Title: Motility protein A (motA), Escherichia coli

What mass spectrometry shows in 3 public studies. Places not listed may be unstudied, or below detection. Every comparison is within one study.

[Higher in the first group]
periplasmic hGH production (OmpA signal peptide) vs empty vector [Escherichia coli W3110 Δrha cells carrying a rhamnose-inducible expression vector, grown in LB]: 3.2x (n=3)
nitroxoline-resistant mutant M7 vs wild type [Escherichia coli ATCC 25922 grown to early stationary phase in Mueller-Hinton broth]: 1.6x (n=4)

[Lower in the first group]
tolC ybjP double deletion vs wild type, exponential phase [Escherichia coli BW25113 cells grown in Mueller Hinton broth, exponential phase]: quantified only in WT exponential (n=3)
tolC ybjP double deletion vs wild type, stationary phase [Escherichia coli BW25113 cells grown in Mueller Hinton broth, stationary phase]: quantified only in WT stationary (n=3)